## Candida albicans NADH dehydrogenase [ubiquinone] flavoprotein 1, mitochondrial (NDH51) [Q59TD5]

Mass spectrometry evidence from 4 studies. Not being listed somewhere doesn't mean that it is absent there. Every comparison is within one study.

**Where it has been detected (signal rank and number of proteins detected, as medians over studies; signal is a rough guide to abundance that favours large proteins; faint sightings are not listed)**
- cultured cells | rank 540 of 3800 (2 studies, 420 to 660)
- bone marrow-derived macrophages (Mus musculus with Candida albicans) | rank 1500 of 9300 (1 study)

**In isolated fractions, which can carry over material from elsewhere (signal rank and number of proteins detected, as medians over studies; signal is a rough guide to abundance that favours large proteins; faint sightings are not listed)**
- cultured cells, mitochondria | rank 45 of 2000 (1 study)